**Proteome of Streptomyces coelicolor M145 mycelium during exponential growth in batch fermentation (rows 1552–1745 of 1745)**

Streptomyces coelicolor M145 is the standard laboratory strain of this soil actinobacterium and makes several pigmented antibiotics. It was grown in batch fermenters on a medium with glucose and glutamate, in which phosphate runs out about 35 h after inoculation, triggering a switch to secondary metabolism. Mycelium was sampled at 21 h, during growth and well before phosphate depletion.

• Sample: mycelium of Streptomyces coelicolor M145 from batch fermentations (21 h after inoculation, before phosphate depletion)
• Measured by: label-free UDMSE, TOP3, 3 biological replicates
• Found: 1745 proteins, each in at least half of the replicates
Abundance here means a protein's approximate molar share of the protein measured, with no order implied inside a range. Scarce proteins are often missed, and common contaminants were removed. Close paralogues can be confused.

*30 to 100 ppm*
agaS (Putative D-galactosamine-6-phosphate deaminase AgaS); argR (Arginine repressor); dnaE (DNA polymerase III subunit alpha); dnaJ2 (Chaperone protein DnaJ 2); era (GTPase Era); katA (Catalase); lexA (LexA repressor); nadD (Probable nicotinate-nucleotide adenylyltransferase); nuoI1 (NADH-quinone oxidoreductase subunit I 1); pepP2 (Xaa-Pro aminopeptidase 2); SCO0229 (putative oxidoreductase (putative secreted protein)); SCO0386 (putative asparagine synthetase); SCO0427 (putative hydrolase); SCO0458 (Beta-glucosidase (EC 3.2.1.21)); SCO0516 (putative lipoprotein); SCO0592 (FAD-binding PCMH-type domain-containing protein); SCO0737 (putative oxidoreductase); SCO0748 (putative hydrolase); SCO0777 (GST C-terminal domain-containing protein).
SCO0928 (EAL domain-containing protein); SCO1153 (acyl-CoA thioesterase II); SCO1157 (putative ATP/GTP binding protein); SCO1197 (putative acyl-CoA dehydrogenase); SCO1199 (putative oxidoreductase); SCO1302 (YigZ family protein); SCO1399 (putative ATP/GTP-binding protein); SCO1401 (conserved hypothetical protein); SCO1453 (Luciferase-like domain-containing protein); SCO1477 (putative flavoprotein homologue (partial)); SCO1545 (putative acetyltransferase); SCO1572 (putative secreted protein); SCO1604 (Mini-circle uncharacterized 19.1 kDa protein); SCO1629 (conserved hypothetical protein SCI41.12c); SCO1665 (DUF3090 domain-containing protein); SCO1739 (putative DNA polymerase III_ alpha chain); SCO1761 (putative cyclohexadienyl dehydrogenase); SCO1773 (putative L-alanine dehydrogenase); SCO1817 (Metalloprotease TldD/E C-terminal domain-containing protein).
SCO1856 (putative precorrin-6Y C5_15-methyltransferase); SCO1906 (putative secreted protein); SCO1926 (putative DNA-binding protein); SCO2062 (NYN domain-containing protein); SCO2073 (putative ribosomal large subunit pseudouridine synthase); SCO2098 (putative methyltransferase); SCO2118 (putative D-lactate dehydrogenase); SCO2157 (putative aminotransferase); SCO2170 (putative methyltransferase); SCO2216 (putative two-component system response regulator); SCO2285 (putative oxidoreductase); SCO2356 (putative membrane protein); SCO2362 (Phosphoribosyltransferase); SCO2365 (Tellurium resistance); SCO2410 (putative integral membrane protein); SCO2439 (putative calcium-binding protein); SCO2440 (putative transcriptional regulator); SCO2501 (putative DNA-binding protein); SCO2534 (putative membrane protein).
SCO2603 (putative integrase); SCO2667 (PPM-type phosphatase domain-containing protein); SCO2673 (putative membrane protein); SCO2795 (putative sugar binding secreted protein); SCO2813 (Bacterial bifunctional deaminase-reductase C-terminal domain-containing protein); SCO2830 (probable amino acid ABC transporter protein_ integral membrane component.); SCO2897 (probable secreted penicillin-binding protein); SCO3078 (putative secreted protein); SCO3162 (putative esterase); SCO3179 (molybdenum cofactor biosynthesis protein (putative secreted protein)); SCO3349 (Probable redox regulatory protein SCO3349); SCO3369 (putative large ATP-binding protein); SCO3401 (putative hydroxymethyldihydropteridine pyrophosphokinase); SCO3418 (putative ABC transporter ATP-binding component); SCO3614 (putative aspartate-semialdehyde dehydrogenase); SCO3640 (putative two-component system regulator); SCO3651 (hypothetical protein); SCO3653 (putative two-component system regulator); SCO3660 (Recombinase family protein).
SCO3856 (putative peptidyl-prolyl cis-trans isomerase); SCO3912 (putative beta-lactamase); SCO3958 (ABC transporter ATP-binding protein); SCO4066 (Competence protein CoiA nuclease-like domain-containing protein); SCO4119 (putative NADH dehydrogenase); SCO4126 (putative membrane protein); SCO4128 (putative membrane protein); SCO4142 (phosphate-binding protein precursor); SCO4238 (putative guanyltransferase); SCO4290 (putative possible trehalose-phosphate synthase); SCO4303 (putative transcriptional regulator); SCO4321 (DNA-binding protein); SCO4367 (putative oxidoreductase); SCO4401 (putative lipoprotein); SCO4434 (putative LysR-family transcriptional regulator); SCO4472 (putative secreted protein); SCO4508 (putative cell division-related protein); SCO4515 (putative membrane protein); SCO4527 (putative integral membrane protein).
SCO4546 (putative lipoprotein); SCO4588 (Tetratricopeptide repeat protein); SCO4650 (Putative lipoprotein SCO4650); SCO4751 (putative acetyltransferase); SCO4768 (putative two-component regulator); SCO4779 (serine/threonine protein kinase); SCO4817 (putative serine/threonine protein kinase); SCO4835 (Carboxymuconolactone decarboxylase-like domain-containing protein); SCO4870 (putative monooxygenase); SCO4883 (putative peptidase); SCO4914 (putative deoxyribose-phosphate aldolase); SCO4961 (putative marR-family transcriptional regulator); SCO5021 (putative lipoprotein); SCO5078 (hypothetical protein); SCO5251 (acetyltransferase); SCO5331 (putative DNA methylase); SCO5362 (Putative threonylcarbamoyl-AMP synthase); SCO5383 (putative ABC transporter_ ATP-binding subunit); SCO5416 (putative transcriptional regulator).
SCO5465 (Pyrroline-5-carboxylate reductase catalytic N-terminal domain-containing protein); SCO5497 (Cupin type-2 domain-containing protein); SCO5562 (putative thiamine monphosphate kinase); SCO5575 (putative transmembrane protein); SCO5601 (DUF2469 domain-containing protein); SCO5629 (putative ATP /GTP-binding protein); SCO5661 (GP-PDE domain-containing protein); SCO5671 (putative oxidoreductase); SCO5749 (two-component regulator); SCO5754 (CinA C-terminal domain-containing protein); SCO5797 (putative secreted protein); SCO5883 (hypothetical protein SC3F7.03c); SCO5896 (phosphoenolpyruvate-utilizing enzyme); SCO5983 (putative fatty acid-CoA ligase); SCO6040 (putative lipoprotein); SCO6046 (peptidyl-tRNA hydrolase); SCO6057 (putative ATP/GTP-binding integral membrane protein); SCO6076 (putative dipeptidase); SCO6078 (putative alpha amylase).
SCO6155 (pyruvate dehydrogenase); SCO6191 (Polysaccharide pyruvyl transferase domain-containing protein); SCO6197 (putative secreted protein); SCO6202 (TIGR04222 domain-containing membrane protein); SCO6219 (putative serine/threonine protein kinase); SCO6288 (putative regulatory protein); SCO6478 (RidA family protein); SCO6497 (transketolase A); SCO6593 (Methyl-accepting transducer domain-containing protein); SCO6652 (Methyltransferase domain-containing protein); SCO6667 (putative two-component regulator); SCO6763 (putative polyprenyl synthatase); SCO6776 (Metallo-beta-lactamase domain-containing protein); SCO7022 (Uncharacterized protein); SCO7109 (putative oxidoreductase); SCO7116 (PIG-L family deacetylase); SCO7123 (putative acyltransferase); SCO7189 (DUF2630 family protein); SCO7231 (putative two-component system sensor kinase.).
SCO7269 (DinB-like domain-containing protein); SCO7298 (putative thioredoxin reductase.); SCO7299 (putative stress-inducible protein.); SCO7366 (Maleylpyruvate isomerase family mycothiol-dependent enzyme); SCO7400 (putative ABC-transport protein_ ATP-binding component.); SCO7525 (putative oxidoreductase); SCO7563 (putative ABC transporter solute binding lipoprotein); SCO7586 (putative oxidoreductase); SCO7630 (putative isomerase); SCO7631 (putative secreted protein); SCO7647 (putative calcium binding protein); SCO7772 (Uncharacterized protein); truB (tRNA pseudouridine synthase B); ung1 (Uracil-DNA glycosylase 1).

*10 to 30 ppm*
bioA (Adenosylmethionine-8-amino-7-oxononanoate aminotransferase); cseC (Sensor protein CseC); hspR (Putative heat shock protein HspR); panC (Pantothenate synthetase); pth (Peptidyl-tRNA hydrolase); relA (GTP pyrophosphokinase); SCO0382 (UDP-glucose/GDP-mannose family dehydrogenase (putative secreted protein)); SCO0388 (Uncharacterized protein); SCO0818 (putative ABC transporter ATP-binding protein); SCO0857 (putative TetR-family regulator.); SCO1499 (putative integral membrane protein); SCO2936 (Helicase ATP-binding domain-containing protein); SCO3119 (Unknown Entry); SCO3247 (putative acyl CoA oxidase); SCO3313 (Hemerythrin-like domain-containing protein); SCO3326 (putative epimerase); SCO3621 (putative serine-threonine protein kinase); SCO4109 (putative oxidoreductase); SCO4590 (Glyoxalase-like domain-containing protein); SCO4930 (putative enoyl-CoA hydratase); SCO5292 (putative ATP/GTP-binding protein); SCO5395 (putative ABC transporter ATP-binding subunit); SCO5941 (aminotransferase); SCO6059 (Indole-3-glycerol phosphate synthase); SCO6071 (A-factor receptor homolog); SCO6106 (putative acyl-CoA dehydrogenase); SCO6440 (Putative (5-formylfuran-3-yl)methyl phosphate synthase).
SCO6725 (YCII-related domain-containing protein).